# TICAM2 TIR domain-containing adapter molecule 2 in Homo sapiens

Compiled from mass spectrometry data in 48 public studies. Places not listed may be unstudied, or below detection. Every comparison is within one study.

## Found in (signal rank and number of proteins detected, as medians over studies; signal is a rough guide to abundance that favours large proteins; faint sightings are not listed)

* hTERT-BJ-5ta fibroblasts: no. 290 of 2300 (1 study)
* craniopharyngioma: no. 630 of 5300 (1 study)
* ARPE-19 cells: no. 890 of 8300 (1 study)
* proximal tubular epithelial cells: no. 840 of 6400 (1 study)
* kidney tubular epithelial cells: no. 1000 of 9200 (1 study)
* transplanted colon organoids: no. 800 of 4700 (1 study)
* colon goblet cells: no. 1200 of 6800 (1 study)
* NCI-H660 cells: no. 1400 of 9500 (1 study)
* colon organoids: no. 1300 of 7500 (1 study)
* NBL-S cells: no. 1000 of 3900 (1 study)
* BE(2)-C cells: no. 980 of 3500 (1 study)
* cholangiocytes: no. 1500 of 7500 (1 study)
* HCT-15 cells: no. 1400 of 5400 (1 study)
* fibroblasts (Homo sapiens with Human betaherpesvirus 5): no. 1600 of 6900 (1 study)
* colorectal cancer organoid cells: no. 1100 of 3000 (1 study)
* exocrine pancreas parenchyma: no. 1000 of 2500 (1 study)
* OKF6/TERT1 cells: no. 1400 of 4100 (1 study)
* prefrontal cortex: no. 2200 of 8500 (1 study)
* NLF cells: no. 1500 of 3600 (1 study)
* KBM-7 cells: no. 2200 of 7500 (1 study)
* fibroblasts: no. 2200 of 7000 (2 studies, 2000 to 2400)
* uterine fluid: no. 1300 of 2400 (1 study)
* HFFF-TERT fibroblasts (Homo sapiens with Human betaherpesvirus 5): no. 2300 of 7000 (2 studies, 1500 to 3000)
* Hs 578T cells: no. 2100 of 5600 (2 studies, 830 to 3300)
* HFFF-TERT fibroblasts (Homo sapiens with Vaccinia virus): no. 2400 of 6900 (2 studies, 1900 to 2800)
* fibroblasts (Homo sapiens with Murine respirovirus): no. 2600 of 7300 (1 study)
* HFFF-TERT fibroblasts: no. 2500 of 6900 (2 studies, 2200 to 2800)
* leukemic stem/progenitor cells: no. 2800 of 7800 (1 study)
* MDA-MB-468 cells: no. 2800 of 6700 (1 study)
* HFFF-TERT fibroblasts (Homo sapiens with human cytomegalovirus): no. 2700 of 5800 (1 study)
* fibroblasts (Homo sapiens with human cytomegalovirus): no. 2900 of 6600 (1 study)
* HaCaT cells: no. 2800 of 5800 (1 study)
* brain microvascular endothelial cells: no. 2900 of 6300 (2 studies, 1600 to 4200)
* HaCaT cells (Homo sapiens with Human alphaherpesvirus 1): no. 2900 of 5800 (1 study)
* temporal cortex: no. 2800 of 5300 (1 study)
* urothelial cells: no. 3300 of 7500 (1 study)
* SUM159PT cells: no. 3300 of 7200 (1 study)
* urothelial cells (Homo sapiens with BK polyomavirus): no. 3400 of 7500 (1 study)
* mobilized peripheral blood CD34+ cells: no. 3600 of 8300 (1 study)
* kidney: no. 3300 of 6400 (1 study)
* monocyte-derived macrophages: no. 3100 of 5800 (1 study)
* T47D cells: no. 3000 of 4800 (1 study)
* renal proximal tubular epithelial cells: no. 4000 of 7500 (1 study)
* renal proximal tubular epithelial cells (Homo sapiens with BK polyomavirus): no. 4100 of 7500 (1 study)
* IMR-90 cells: no. 4100 of 7500 (1 study)
* K029A cells: no. 3900 of 6600 (1 study)
* LM2 cells: no. 4400 of 7400 (1 study)
* THP-1 macrophages (Homo sapiens with Vaccinia virus): no. 4500 of 7200 (1 study)
* THP-1 macrophages: no. 4800 of 7100 (1 study)

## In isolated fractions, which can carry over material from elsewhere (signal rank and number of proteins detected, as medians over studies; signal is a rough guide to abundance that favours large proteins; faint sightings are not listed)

* PC-3 cells, extracellular vesicles: no. 740 of 3600 (1 study)
* fibroblasts, organelles: no. 1300 of 6700 (1 study)
* fibroblasts, organelles (Homo sapiens with Murine respirovirus): no. 1400 of 6700 (1 study)

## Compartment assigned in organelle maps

* endoplasmic reticulum: MRC-5 cells, fibroblasts, THP-1 cells

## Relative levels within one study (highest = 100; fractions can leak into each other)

* RPE1 cells 100, HCT116 cells 82, U2OS cells 61, HEK293T cells 37

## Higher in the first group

* vaccinia virus infection (18 h) vs mock [human HFFF-TERT fibroblasts, cell-surface glycoprotein enrichment]: 2.3x (n=2)
* compound T (48 h) vs DMSO [human LNCaP cells]: 2.1x (n=3)
* compound T (48 h) vs DMSO [human PC3 cells]: 2x (n=3)
* MVA infection (12 h) vs mock-infected (12 h) [PMA-differentiated human THP-1 macrophages]: 1.5x (n=2)
* MVA infection with cytosine arabinoside (12 h) vs mock-infected (12 h) [PMA-differentiated human THP-1 macrophages]: 1.4x (n=2)

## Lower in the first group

* EBV infection (2 days) vs uninfected [primary B cells isolated from human peripheral blood and cultured]: 1.5x (n=3)
* EBV infection (4 days) vs uninfected [primary B cells isolated from human peripheral blood and cultured]: 2.4x (n=3)
* EBV infection (7 days) vs uninfected [primary B cells isolated from human peripheral blood and cultured]: 2.1x (n=3)
* EBV infection (14 days) vs uninfected [primary B cells isolated from human peripheral blood and cultured]: 1.6x (n=3)
* Inflachromene (5 days) vs untreated [proliferative early-passage human IMR90 lung fibroblasts]: 1.9x (n=3)
* serum starvation (0.01% FBS, 1 day) vs complete medium [proliferative early-passage human IMR90 lung fibroblasts]: 1.5x (n=3)
* day 7 of neuronal differentiation vs undifferentiated iPSCs [human KOLF2.1J iPSCs differentiated into neurons in culture]: 2.1x (n=5)
* day 10 of neuronal differentiation vs undifferentiated iPSCs [human KOLF2.1J iPSCs differentiated into neurons in culture]: 1.9x (n=5)
* day 14 of neuronal differentiation vs undifferentiated iPSCs [human KOLF2.1J iPSCs differentiated into neurons in culture]: 2.1x (n=5)
* day 21 of neuronal differentiation vs undifferentiated iPSCs [human KOLF2.1J iPSCs differentiated into neurons in culture]: 2.4x (n=5)
* day 28 of neuronal differentiation vs undifferentiated iPSCs [human KOLF2.1J iPSCs differentiated into neurons in culture]: 2.3x (n=5)
* chronic BRAF-inhibitor resistant vs parental, both DMSO-treated [human K029A melanoma cells]: 1.5x (n=3)
* co-culture with neural progenitor cells vs spheroids alone [human MCF-7 breast cancer cells FACS-sorted from 3D spheroids]: 2.1x (n=4)

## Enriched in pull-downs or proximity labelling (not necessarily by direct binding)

* PP-2 probe (5 µM) vs null probe (20 µM) [biotin-azide Neutravidin pull-downs of photo-crosslinked probe-labelled proteins from human SJSA-1 cells]: 2.4x (n=4)
* OB-b3 probe vs parent compound OB-b alone [streptavidin-type (NeutrAvidin) enrichment of probe-labelled proteins from human SJSA-1 cells]: quantified only in probe (n=4)
* probe PP-2 vs parent compound without probe [biotin-neutravidin enrichments of photo-crosslinked, clicked proteins from human SJSA-1 osteosarcoma cells]: quantified only in probe (n=4)

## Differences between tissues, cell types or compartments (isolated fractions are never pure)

* immortalized HCMEC/D3 cells vs primary HBMVEC [Homo sapiens]: 6x lower (n=3)

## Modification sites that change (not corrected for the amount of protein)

* S22 phosphorylation (Q86XR7): 2 µM rosiglitazone vs solvent control [differentiated human SGBS adipocytes at day 12]: 4.2x lower (n=4)
* S41 phosphorylation (Q86XR7): 10% serum (10 min) vs untreated [human cardiac myocytes (HCM) in culture]: 2.5x lower (n=4)
* T25 and/or S26 phosphorylation (Q86XR7): 2 µM rosiglitazone vs solvent control [differentiated human SGBS adipocytes at day 12]: quantified only in solvent (n=4)
* T25 and/or S26 phosphorylation (Q86XR7): differentiated adipocytes (solvent) vs preadipocytes [differentiated human SGBS adipocytes at day 12 vs human SGBS preadipocytes]: quantified only in solvent (n=4)